Bacillus subtilis Isopentenyl-diphosphate delta-isomerase (fni)

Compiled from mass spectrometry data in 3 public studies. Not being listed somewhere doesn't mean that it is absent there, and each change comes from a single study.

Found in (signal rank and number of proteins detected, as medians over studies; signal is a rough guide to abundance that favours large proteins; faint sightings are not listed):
• cultured cells  rank 1100 of 2200 (1 study)
• pellicle biofilm  rank 1600 of 2500 (1 study)

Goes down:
• 3% ethanol (60 min) vs untreated, in rsbRA/rsbS stop-codon strain — Bacillus subtilis PY79 cells with stop codons in rsbRA and rsbS and deletion of other stressosome components — quantified only in Stop untreated (n=3)